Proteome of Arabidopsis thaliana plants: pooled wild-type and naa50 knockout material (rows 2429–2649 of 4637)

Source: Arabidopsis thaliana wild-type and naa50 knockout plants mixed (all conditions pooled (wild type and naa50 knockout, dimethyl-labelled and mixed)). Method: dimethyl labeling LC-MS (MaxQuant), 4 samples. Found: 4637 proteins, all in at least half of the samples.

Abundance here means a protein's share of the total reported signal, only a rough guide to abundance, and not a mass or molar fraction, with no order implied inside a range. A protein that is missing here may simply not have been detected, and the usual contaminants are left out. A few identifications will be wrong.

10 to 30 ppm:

| gene | protein name |
| --- | --- |
| AAE5 | Probable acyl-activating enzyme 5, peroxisomal |
| AAO2 | Indole-3-acetaldehyde oxidase |
| ABCC1 | ABC transporter C family member 1 |
| ABCI7 | Protein ABCI7, chloroplastic |
| ACA11 | Putative calcium-transporting ATPase 11, plasma membrane-type |
| ACBP4 | Acyl-CoA-binding domain-containing protein 4 |
| AGO4 | Protein argonaute 4 |
| AL7 | PHD finger protein ALFIN-LIKE 7 |
| ALY3 | THO complex subunit 4C |
| AMPD | AMP deaminase |
| AP4M | AP-4 complex subunit mu |
| APP2 | Aminopeptidase P2 |
| APS4 | ATP sulfurylase 4, chloroplastic |
| ARAC5/ARAC4/ARAC3 | Rac-like GTP-binding protein ARAC5 |
| ARPN | Basic blue protein |
| ASA1 | Anthranilate synthase alpha subunit 1, chloroplastic |
| At1g02080 | Uncharacterized protein At1g02080 |
| At1g09500 | AT1G09500 protein |
| At1g10590 | At1g10590/F20B24_1 |
| AT1G20220.1 |  |
| At1g21350 | At1g21350 |
| At1g22280 | Probable protein phosphatase 2C 9 |
| At1g26850 | Probable methyltransferase PMT2 |
| At1g29370 | GBF-interacting protein 1 N-terminal domain-containing protein |
| At1g33610 | Uncharacterized protein |
| At1g44920 | T12C22.21 protein |
| At1g52600 | Signal peptidase complex catalytic subunit SEC11 |
| At1g61900 | Uncharacterized GPI-anchored protein At1g61900 |
| At1g63830 | PLAC8 family protein |
| At1g66130 | NAD(P)-binding Rossmann-fold superfamily protein |
| At1g71810 | Uncharacterized aarF domain-containing protein kinase At1g71810, chloroplastic |
| At1g72640 | At1g72640 |
| At1g76200 | NADH dehydrogenase [ubiquinone] 1 beta subcomplex subunit 2 |
| At1g76870 | (thale cress) hypothetical protein |
| At1g78140 | Uncharacterized methyltransferase At1g78140, chloroplastic |
| At1g79990 | Coatomer subunit beta'-1 |
| At2g26340 | Expressed protein |
| At2g26780 | ARM repeat superfamily protein |
| At2g28430 | At2g28430/T1B3.5 |
| At2g35450 | Uncharacterized protein At2g35450 |
| AT2G35660.1 |  |
| At2g36410 | Expressed protein |
| At2g37020 | Translin family protein |
| At2g41040 | Uncharacterized methyltransferase At2g41040, chloroplastic |
| At2g43590 | Endochitinase At2g43590 |
| At2g43620 | Endochitinase At2g43620 |
| At2g47640 | Small nuclear ribonucleoprotein Sm D2 |
| At3g01520 | Universal stress protein A-like protein |
| At3g04830 | ER membrane protein complex subunit 2 |
| At3g07230 | Wound-induced basic protein |
| At3g07670 | Rubisco methyltransferase family protein |
| AT3G11450.1 | gonidialess A/Zuotin related factor A2 |
| At3g15110 | At3g15110 |
| At3g15980 | Coatomer subunit beta'-3 |
| AT3G23640.1 | heteroglycan glucosidase 1 |
| At3g44620 | acid phosphatase |
| At3g45050 | At3g45050 |
| At3g50270 | HXXXD-type acyl-transferase family protein |
| At3g55430 | glucan endo-1,3-beta-D-glucosidase |
| AT3G59820.4 | leucine zipper-EF-hand-containing transmembrane protein 1 |
| At3g63260 | non-specific serine/threonine protein kinase |
| At4g04320 | Malonyl-CoA decarboxylase family protein |
| At4g10480 | Nascent polypeptide-associated complex subunit alpha-like protein 4 |
| AT4G15020.2 |  |
| AT4G17100.1 |  |
| AT4G17720.1 |  |
| AT4G20760.1 |  |
| At4g21660 | Spliceosome associated protein-like |
| At4g24330 | At4g24330 |
| At4g31340 | Uncharacterized protein At4g31340 |
| At4g32940 | Vacuolar-processing enzyme gamma-isozyme |
| At4g33500 | Probable protein phosphatase 2C 62 |
| At4g35850 | Pentatricopeptide repeat-containing protein At4g35850, mitochondrial |
| At4g36530 | AT4G36530 protein |
| At4g37210 | Tetratricopeptide SHNi-TPR domain-containing protein |
| At4g37550 | Acetamidase/Formamidase family protein |
| At4g39590 | F-box/kelch-repeat protein At4g39590 |
| At5g01010 | Uncharacterized protein At5g01010 |
| At5g01460 | LIMR family protein At5g01460 |
| At5g03430 | FAD synthase |
| At5g04830 | (thale cress) hypothetical protein |
| At5g10770 | Aspartyl protease family protein At5g10770 |
| AT5G14030.5 |  |
| At5g14120 | (thale cress) hypothetical protein |
| At5g16150 | Plastidic glucose transporter 4 |
| At5g17000 | 2-alkenal reductase [NAD(P)(+)] |
| At5g19240 | Uncharacterized GPI-anchored protein At5g19240 |
| At5g20660 | Zn-dependent exopeptidases superfamily protein |
| AT5G26260.1 |  |
| At5g27560 | DUF1995 domain protein, putative (DUF1995) |
| At5g48380 | Probably inactive leucine-rich repeat receptor-like protein kinase At5g48380 |
| At5g48480 | Uncharacterized protein At5g48480 |
| At5g48960 | HAD-superfamily hydrolase, subfamily IG, 5'-nucleotidase |
| At5g49555 | Pyridine nucleotide-disulfide oxidoreductase domain-containing protein 2 |
| At5g52840 | Probable NADH dehydrogenase [ubiquinone] 1 alpha subcomplex subunit 5, mitochondrial |
| At5g60460 | Protein transport protein Sec61 subunit beta |
| At5g61220 | (thale cress) hypothetical protein |
| At5g61970 | Signal recognition particle subunit SRP68 |
| At5g63680 | Pyruvate kinase |
| At5g64270 | Nuclear protein-like |
| At5g66090 | Cell wall integrity/stress response component |
| At5g67630 | RuvB-like helicase |
| ATHX | Thioredoxin X, chloroplastic |
| ATO | Splicing factor SF3a60 homolog |
| AVPL1/AVPL2 | Pyrophosphate-energized membrane proton pump 2 |
| BCAT5 | Branched-chain-amino-acid aminotransferase 5, chloroplastic |
| BIG | Auxin transport protein BIG |
| CFIS2 | Pre-mRNA cleavage factor Im 25 kDa subunit 2 |
| CITRX | Thioredoxin-like protein CITRX, chloroplastic |
| CLPD | Chaperone protein ClpD, chloroplastic |
| CRR6 | Protein CHLORORESPIRATORY REDUCTION 6, chloroplastic |
| CSLB4/CSLB3 | Cellulose synthase-like protein B4 |
| CSN1 | COP9 signalosome complex subunit 1 |
| CSP4 | Cold shock domain-containing protein 4 |
| CXE5 | Probable carboxylesterase 5 |
| CYSD1 | Bifunctional L-3-cyanoalanine synthase/cysteine synthase D1 |
| DELTA-OAT | Ornithine aminotransferase, mitochondrial |
| DLD | D-lactate dehydrogenase [cytochrome], mitochondrial |
| DRG3 | Developmentally-regulated G-protein 3 |
| DRMH1 | Dormancy-associated protein homolog 1 |
| ECHIA | Probable enoyl-CoA hydratase 1, peroxisomal |
| EIF4E1 | Eukaryotic translation initiation factor 4E-1 |
| ENODL9 | Early nodulin-like protein 9 |
| ERDJ2A | DnaJ protein ERDJ2A |
| EXO84B | Exocyst complex component EXO84B |
| FER4 | Ferritin-4, chloroplastic |
| FKBP18 | Peptidyl-prolyl cis-trans isomerase FKBP18, chloroplastic |
| FKBP53 | Peptidyl-prolyl cis-trans isomerase FKBP53 |
| FLK | Flowering locus K homology domain |
| FPGS1 | Folylpolyglutamate synthase |
| FPP5 | Filament-like plant protein 5 |
| GAD1/GAD4 | Glutamate decarboxylase 1 |
| GC6 | Golgin candidate 6 |
| GGPPS1 | Heterodimeric geranylgeranyl pyrophosphate synthase large subunit 1, chloroplastic |
| GH3.17 | Indole-3-acetic acid-amido synthetase GH3.17 |
| GLN1-3 | Glutamine synthetase cytosolic isozyme 1-3 |
| GLU2 | Ferredoxin-dependent glutamate synthase 2, chloroplastic |
| GLX2-2 | Hydroxyacylglutathione hydrolase cytoplasmic |
| GSTF6 | Glutathione S-transferase F6 |
| GSTU24 | Glutathione S-transferase U24 |
| GUN4 | Tetrapyrrole-binding protein, chloroplastic |
| HDT1 | Histone deacetylase HDT1 |
| HGO | Homogentisate 1,2-dioxygenase |
| HIR4 | Hypersensitive-induced response protein 4 |
| HXK2 | Hexokinase-2 |
| IMPA1 | Importin subunit alpha-1 |
| IMPA4 | Importin subunit alpha-4 |
| ISPD | 2-C-methyl-D-erythritol 4-phosphate cytidylyltransferase, chloroplastic |
| ISPE | 4-diphosphocytidyl-2-C-methyl-D-erythritol kinase, chloroplastic |
| KEA2 | K(+) efflux antiporter 2, chloroplastic |
| KING1 | SNF1-related protein kinase regulatory subunit gamma-1 |
| LA1 | La protein 1 |
| LHCA5 | Photosystem I chlorophyll a/b-binding protein 5, chloroplastic |
| LIP2 | Octanoyltransferase LIP2, mitochondrial |
| LPAT1 | 1-acyl-sn-glycerol-3-phosphate acyltransferase LPAT1, chloroplastic |
| LSM4 | Sm-like protein LSM4 |
| LTP6 | Non-specific lipid-transfer protein 6 |
| MKK2 | Mitogen-activated protein kinase kinase 2 |
| MO2 | Monooxygenase 2 |
| MPK3 | Mitogen-activated protein kinase 3 |
| MPK6 | Mitogen-activated protein kinase 6 |
| MURE | UDP-N-acetylmuramoyl-L-alanyl-D-glutamate--2,6-diaminopimelate ligase MurE homolog, chloroplastic |
| ND1 | NADH-ubiquinone oxidoreductase chain 1 |
| ndhS | NAD(P)H-quinone oxidoreductase subunit S, chloroplastic |
| NPSN13 | Novel plant SNARE 13 |
| NUA | Nuclear-pore anchor |
| NUDT23 | Nudix hydrolase 23, chloroplastic |
| OST3B | Probable dolichyl-diphosphooligosaccharide--protein glycosyltransferase subunit 3B |
| PA200 | Proteasome activator subunit 4 |
| PAE3 | Pectin acetylesterase 3 |
| PAP5 | Probable plastid-lipid-associated protein 5, chloroplastic |
| PDAT1 | Phospholipid:diacylglycerol acyltransferase 1 |
| PH1 | Pleckstrin homology domain-containing protein 1 |
| PHB1 | Prohibitin-1, mitochondrial |
| PME44 | Probable pectinesterase/pectinesterase inhibitor 44 |
| PP2A2 | Serine/threonine-protein phosphatase PP2A-2 catalytic subunit |
| PSY1 | Phytoene synthase 1, chloroplastic |
| PTI13 | PTI1-like tyrosine-protein kinase 3 |
| PVA42 | Vesicle-associated protein 4-2 |
| QS | Quinolinate synthase, chloroplastic |
| RABA4B/RABA4C | Ras-related protein RABA4b |
| RABD2B | Ras-related protein RABD2b |
| RABF2B | Ras-related protein RABF2b |
| RACK1B | Small ribosomal subunit protein RACK1y |
| RALFL22 | Protein RALF-like 22 |
| RCE1 | NEDD8-conjugating enzyme Ubc12 |
| REM19 | B3 domain-containing protein REM19 |
| RFS2 | Probable galactinol--sucrose galactosyltransferase 2 |
| RFS5 | Probable galactinol--sucrose galactosyltransferase 5 |
| RGP5 | Probable UDP-arabinopyranose mutase 5 |
| RIBA1 | Bifunctional riboflavin biosynthesis protein RIBA 1, chloroplastic |
| RPL10AC | Large ribosomal subunit protein uL1x |
| RPN1B | 26S proteasome non-ATPase regulatory subunit 2 homolog B |
| RZ1A | Glycine-rich RNA-binding protein RZ1A |
| SCPL29 | Serine carboxypeptidase-like 29 |
| SCPL51 | Serine carboxypeptidase-like 51 |
| SEC13B | Protein transport protein SEC13 homolog B |
| SEC15B | Exocyst complex component SEC15B |
| SESA5 | 2S seed storage protein 5 |
| SKD1 | Protein SUPPRESSOR OF K(+) TRANSPORT GROWTH DEFECT 1 |
| SPT16 | FACT complex subunit SPT16 |
| SQS1 | Squalene synthase 1 |
| SRC2 | Protein SRC2 homolog |
| SS4 | Probable starch synthase 4, chloroplastic/amyloplastic |
| STT3B | Dolichyl-diphosphooligosaccharide--protein glycosyltransferase subunit STT3B |
| SUMO1 | Small ubiquitin-related modifier 1 |
| TH1 | Thiamine biosynthetic bifunctional enzyme TH1, chloroplastic |
| TIF3D1 | Eukaryotic translation initiation factor 3 subunit D |
| UGT71C4 | Flavonol 3-O-glucosyltransferase UGT71C4 |
| UGT73B4 | UDP-glycosyltransferase 73B4 |
| UGT74C1 | UDP-glycosyltransferase 74C1 |
| UGT79B2 | UDP-glycosyltransferase 79B2 |
| UPF1 | Regulator of nonsense transcripts 1 homolog |
| UPL3 | E3 ubiquitin-protein ligase UPL3 |
| URE | Urease |
| VHA-G2 | V-type proton ATPase subunit G2 |
| VPS18 | Vacuolar sorting protein 18 |
| WAK1 | Wall-associated receptor kinase 1 |
| WDL4 | Protein WVD2-like 4 |
| XK1 | D-ribulose kinase |
| ZFN1 | Zinc finger CCCH domain-containing protein 33 |